== BcDNA:RE26528 RE26528p, Drosophila melanogaster ==

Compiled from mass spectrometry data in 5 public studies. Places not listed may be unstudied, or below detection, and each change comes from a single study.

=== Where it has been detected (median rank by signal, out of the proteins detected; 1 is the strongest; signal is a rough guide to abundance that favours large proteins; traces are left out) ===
- trachea [#420 of 700 (1 study)]
- female reproductive tract [#890 of 1700 (1 study)]
- testis [#1900 of 5700 (1 study)]
- head [#2000 of 3800 (1 study)]

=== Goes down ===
- whole third instar Drosophila melanogaster larvae; heterozygous dilp1 mutation vs mtDNA mutator alone: 2.2x (n=4)